**CNAG_02685 (FAS1 domain-containing protein) in Cryptococcus neoformans**

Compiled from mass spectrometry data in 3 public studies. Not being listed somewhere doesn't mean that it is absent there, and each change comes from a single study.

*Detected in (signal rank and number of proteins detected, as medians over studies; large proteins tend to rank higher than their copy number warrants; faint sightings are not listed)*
cultured cells [rank 570 of 4400 (1 study)]

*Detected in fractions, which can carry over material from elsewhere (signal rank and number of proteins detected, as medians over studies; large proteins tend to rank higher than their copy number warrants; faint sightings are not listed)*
cultured cells, cytoplasm [rank 180 of 820 (1 study)]

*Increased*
Cryptococcus neoformans KN99 cells | DMEM at 37°C and 5% CO2 vs YPD at 30°C, wild type | 24x (n=4)